# kap95 Importin subunit beta-1 in Schizosaccharomyces pombe

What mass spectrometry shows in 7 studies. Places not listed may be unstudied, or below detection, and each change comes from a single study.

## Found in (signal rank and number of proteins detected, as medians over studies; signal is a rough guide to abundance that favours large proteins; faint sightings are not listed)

- cultured cells	no. 590 of 1800 (4 studies, 260 to 910)

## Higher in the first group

- culture medium of Schizosaccharomyces pombe cells grown in defined synthetic medium for 12 h; phosphate starvation for 12 h vs phosphate-replete medium: 3.2x (n=3)

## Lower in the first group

- Schizosaccharomyces pombe whole-cell lysates; phosphate-free medium for 8 h vs before starvation: 1.5x
- Schizosaccharomyces pombe whole-cell lysates; phosphate-free medium for 12 h vs before starvation: 1.5x
- Schizosaccharomyces pombe whole-cell lysates; phosphate-free medium for 24 h vs before starvation: 1.9x

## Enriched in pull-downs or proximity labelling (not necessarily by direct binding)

- anti-GFP pull-downs from fission yeast cells; Hap2-GFP pull-down vs untagged control: quantified only in Hap2-GFP bait (n=3)